## Aarsd1 (Alanyl-tRNA editing protein Aarsd1), Mus musculus (entries 1 to 158 of 316)

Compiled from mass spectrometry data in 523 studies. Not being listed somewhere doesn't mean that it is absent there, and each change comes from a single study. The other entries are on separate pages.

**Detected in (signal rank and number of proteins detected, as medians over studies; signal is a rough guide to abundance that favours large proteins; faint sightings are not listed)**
* midbrain  #910 of 5100 (1 study)
* peripheral nerve  #700 of 2900 (1 study)
* pancreatic cancer organoids  #930 of 5100 (1 study)
* neuroblastoma tumor  #1200 of 8200 (2 studies, 860 to 1600)
* nucleus pulposus  #950 of 4300 (1 study)
* pancreas  #1200 of 7000 (3 studies, 920 to 1300)
* full-grown oocytes  #760 of 2200 (1 study)
* mammary tumor cells  #860 of 2700 (1 study)
* neocortex  #1200 of 5100 (1 study)
* soleus muscle  #1200 of 4800 (5 studies, 1100 to 1700)
* rectus femoris muscle  #900 of 2700 (1 study)
* activated CD4+ T cells  #1200 of 4600 (2 studies, 900 to 1500)
* Pfa1 cells  #1100 of 4100 (1 study)
* blood progenitor cells  #1600 of 8300 (1 study)
* oocytes  #1100 of 3700 (3 studies, 930 to 2400)
* gastruloids  #1300 of 5000 (1 study)
* somites  #1600 of 7500 (1 study)
* bone marrow inflammatory monocytes  #1500 of 6700 (1 study)
* embryonic cerebral cortex  #1500 of 6200 (2 studies, 1400 to 1500)
* hypothalamus  #1500 of 6200 (6 studies, 1200 to 2400)
* anterior presomitic mesoderm  #1700 of 7500 (1 study)
* Neuro-2a cells  #1600 of 6900 (3 studies, 1400 to 3100)
* retinal progenitor cells  #1400 of 4700 (1 study)
* AML cells  #1500 of 5600 (1 study)
* cancer-associated fibroblasts  #1500 of 5500 (1 study)
* embryo head  #1800 of 7400 (1 study)
* neural progenitor cells  #1400 of 4600 (2 studies, 1300 to 1500)
* spermatocytes  #1700 of 7000 (1 study)
* retina  #1300 of 3800 (14 studies, middle half 1200 to 1500)
* immortalized bone marrow-derived macrophages  #1500 of 5100 (3 studies, 1100 to 2600)
* posterior presomitic mesoderm  #1800 of 7400 (1 study)
* MH22a cells  #1700 of 6300 (1 study)
* head  #1600 of 5800 (1 study)
* quadriceps muscle  #1200 of 3100 (3 studies, 610 to 1600)
* hippocampal neurons  #1900 of 7300 (2 studies, 1700 to 2000)
* aorta  #1500 of 4600 (2 studies, 1000 to 1900)
* cardiac outflow tract  #1700 of 6200 (1 study)
* NCU10K cells  #1300 of 3600 (1 study)
* neural retina  #1700 of 6200 (2 studies, 1600 to 1900)
* Ba/F3 cells  #1600 of 4900 (3 studies, 1600 to 2100)
* cortical neurons  #1700 of 5500 (7 studies, 1300 to 2900)
* lens  #1300 of 3200 (1 study)
* AML12 cells  #1700 of 5600 (2 studies, 1600 to 1800)
* tibialis anterior muscle  #1200 of 3000 (1 study)
* C2C12 cells  #1800 of 6100 (2 studies, 1000 to 2500)
* primary myoblasts  #1800 of 6000 (1 study)
* kidney glomerulus  #2100 of 8800 (1 study)
* adipose tissue  #1800 of 6500 (1 study)
* RAW264.7 cells  #1700 of 5300 (3 studies, 1600 to 1700)
* MIN6 cells  #1200 of 3000 (1 study)
* kidney  #1700 of 5200 (20 studies, middle half 1500 to 2000)
* cortical neurons (Mus musculus with West Nile virus)  #1600 of 4800 (1 study)
* cerebrospinal fluid  #1300 of 2800 (1 study)
* glomeruli  #2400 of 9700 (1 study)
* preCFU-E bone marrow progenitors  #1600 of 4400 (1 study)
* ovary  #2000 of 6900 (2 studies, 1800 to 2200)
* Th2 cells  #2100 of 7200 (1 study)
* type II pneumocytes  #1000 of 1600 (1 study)
* liver  #1800 of 5200 (68 studies, middle half 1600 to 2100)
* primary neurons  #2400 of 9200 (1 study)
* lung tumor  #1800 of 5000 (2 studies, 1200 to 2400)
* activated B cells  #2200 of 7800 (2 studies, 1600 to 2900)
* triceps brachii muscle  #1100 of 2000 (1 study)
* CD8+ T cells  #2100 of 6600 (13 studies, middle half 1800 to 2400)
* gonadal adipose tissue  #2100 of 6400 (1 study)
* primary hepatocytes  #1800 of 4900 (2 studies, 1600 to 2000)
* γδT17 cells  #2000 of 6100 (1 study)
* LM3 cells  #2000 of 5800 (1 study)
* leukemia stem cells  #2000 of 6100 (2 studies, 1500 to 2500)
* submandibular gland  #1600 of 3900 (1 study)
* glomerulus  #2000 of 6100 (3 studies, 1600 to 2000)
* hematopoietic progenitor cells  #2100 of 6600 (1 study)
* large intestine  #2200 of 7300 (1 study)
* embryo  #2000 of 5700 (1 study)
* T-cell blasts  #1700 of 4100 (1 study)
* pancreatic islets  #2200 of 7200 (4 studies, 1700 to 2400)
* muscle  #1600 of 3500 (1 study)
* J774A.1 cells  #2100 of 5900 (1 study)
* NIH-3T3 cells  #1900 of 4900 (5 studies, 1300 to 2200)
* pancreatic epithelial cells  #2000 of 5400 (1 study)
* jejunum  #2200 of 6700 (2 studies, 2100 to 2400)
* stomach  #2400 of 7700 (3 studies, 2100 to 2900)
* Hoxb8-FL cells  #1400 of 2600 (1 study)
* gastrocnemius muscle  #1700 of 3800 (4 studies, 1600 to 1800)
* diaphragm  #2200 of 6100 (1 study)
* brown adipose tissue  #2000 of 5000 (8 studies, middle half 1700 to 2300)
* subcutaneous white adipose tissue  #2200 of 6100 (3 studies, 1500 to 2700)
* cytotoxic T cells  #2300 of 6600 (5 studies, 1900 to 2800)
* cerebellum  #2100 of 5500 (7 studies, 1200 to 3200)
* sperm  #1900 of 4600 (2 studies, 1600 to 2200)
* muscle stem cells  #2200 of 5900 (2 studies, 1600 to 2800)
* cortical cultures  #1900 of 4200 (1 study)
* subcutaneous adipose tissue  #2300 of 6200 (2 studies, 1800 to 2700)
* Hoxb8 progenitor cells  #2000 of 4800 (1 study)
* marginal zone B cells  #2000 of 4900 (1 study)
* spleen  #2400 of 6600 (11 studies, middle half 2200 to 2700)
* splenic marginal zone B cells  #2000 of 4900 (1 study)
* spinal cord  #1700 of 3500 (3 studies, 1400 to 2200)
* immortalized macrophages  #2100 of 4900 (1 study)
* nucleus accumbens  #2200 of 5400 (1 study)
* alveolar type 2 cells  #1800 of 3700 (1 study)
* B16-F10 cells  #2600 of 7400 (1 study)
* frontal cortex  #1900 of 4200 (1 study)
* brain  #2300 of 5800 (31 studies, middle half 1900 to 2600)
* ear dermis  #1300 of 2000 (1 study)
* Hepa 1-6 cells  #2400 of 6100 (2 studies, 2200 to 2500)
* skeletal muscle  #1800 of 3700 (11 studies, middle half 1500 to 2000)
* peritoneal macrophages  #2500 of 6800 (1 study)
* testis  #2500 of 6600 (6 studies, 1600 to 2900)
* proximal colon  #2300 of 5900 (1 study)
* sublingual gland  #1900 of 3900 (1 study)
* mast cells  #2500 of 6600 (1 study)
* calvarial osteoblasts  #2100 of 4800 (1 study)
* embryonic stem cells  #2200 of 5000 (19 studies, middle half 1800 to 2600)
* pancreatic cancer cells  #2600 of 7100 (1 study)
* cortical cultures (Mus musculus with Human alphaherpesvirus 1)  #2000 of 4100 (1 study)
* MutuDC cells  #2500 of 6400 (1 study)
* left ventricle  #2200 of 5000 (2 studies, 1900 to 2400)
* cerebral cortex  #2200 of 5000 (13 studies, middle half 2000 to 2900)
* colon  #2200 of 4800 (5 studies, 1100 to 3200)
* heart left ventricle  #2000 of 4200 (3 studies, 1800 to 2200)
* naive CD4+ T cells  #1900 of 3800 (3 studies, 1900 to 2000)
* round spermatids  #2500 of 6100 (2 studies, 1900 to 3000)
* neural stem cells  #2000 of 4000 (3 studies, 1400 to 2800)
* skin fibroblasts  #2300 of 5400 (1 study)
* spermatogonia  #2400 of 5900 (2 studies, 2400 to 2500)
* bEnd.3 cells  #2300 of 5300 (2 studies, 1900 to 2800)
* visceral adipose tissue  #2500 of 6300 (2 studies, 1900 to 3100)
* tail tendon  #1500 of 2300 (1 study)
* cultured microglia  #2700 of 7000 (1 study)
* mIMCD-3 cells  #2300 of 5100 (2 studies, 2200 to 2400)
* embryonic fibroblasts  #2600 of 6400 (19 studies, middle half 2200 to 3500)
* lymph node T cells  #2700 of 7000 (1 study)
* kidney tubules  #2500 of 6100 (2 studies, 2300 to 2700)
* CLU177 cells  #2100 of 4100 (1 study)
* bone marrow  #2800 of 7600 (2 studies, 2200 to 3500)
* olfactory bulb  #2000 of 3600 (1 study)
* heart  #2200 of 4500 (19 studies, middle half 1800 to 2700)
* hepatocytes  #2400 of 5300 (4 studies, 1300 to 3700)
* B16 cells  #2500 of 5600 (1 study)
* paw skin  #2800 of 6900 (2 studies, 2600 to 2900)
* T cells  #2600 of 6100 (3 studies, 2500 to 2600)
* epididymal white adipose tissue  #2500 of 5900 (2 studies, 2500 to 2600)
* naive CD8+ T cells  #2300 of 4700 (2 studies, 1700 to 2900)
* pre-B cells  #1900 of 3100 (1 study)
* small cell lung cancer cells  #2500 of 5700 (1 study)
* distal colon  #2600 of 6000 (1 study)
* spinal cord macrophages  #3100 of 8400 (1 study)
* CGR8 cells  #2600 of 6000 (1 study)
* BV-2 cells  #2700 of 6200 (3 studies, 2500 to 4200)
* preMegE bone marrow progenitors  #2200 of 4200 (1 study)
* ileum  #2700 of 6100 (1 study)
* spinal cord stem cell cultures  #2400 of 4900 (1 study)
* CD4+ T cells  #2900 of 7100 (7 studies, 1900 to 3600)
* lung  #2800 of 6500 (12 studies, middle half 2400 to 3300)
* circle of Willis  #2200 of 4000 (1 study)
* intestinal organoids  #2500 of 5300 (2 studies, 2200 to 2800)
* brainstem  #2400 of 5000 (2 studies, 2100 to 2800)